**Cuticular protein 12A (Cpr12A) in Drosophila melanogaster**

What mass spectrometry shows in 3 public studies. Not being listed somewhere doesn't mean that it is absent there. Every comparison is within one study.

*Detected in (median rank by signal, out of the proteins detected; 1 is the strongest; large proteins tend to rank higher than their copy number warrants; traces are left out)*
* trachea | rank 210 of 700 (1 study)
* prepupa | rank 4000 of 6900 (1 study)

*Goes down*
* heterozygous atg2 mutation vs mtDNA mutator alone — whole third instar Drosophila melanogaster larvae — 1.8× (n=4)
* heterozygous dilp1 mutation vs mtDNA mutator alone — whole third instar Drosophila melanogaster larvae — 1.9× (n=4)